## rss1 – Heterochromatin silencing protein rss1, Schizosaccharomyces pombe

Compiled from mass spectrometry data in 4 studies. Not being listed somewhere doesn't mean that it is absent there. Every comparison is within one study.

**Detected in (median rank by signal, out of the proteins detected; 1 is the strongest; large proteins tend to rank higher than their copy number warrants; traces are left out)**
- cultured cells	no. 1800 of 3000 (2 studies, 1500 to 2100)

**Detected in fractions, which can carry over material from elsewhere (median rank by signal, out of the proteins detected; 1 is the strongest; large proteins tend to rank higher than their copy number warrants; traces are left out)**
- cultured cells, culture medium	no. 720 of 2800 (1 study)

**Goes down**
- Schizosaccharomyces pombe whole-cell lysates; phosphate-free medium for 24 h vs before starvation: 1.3-fold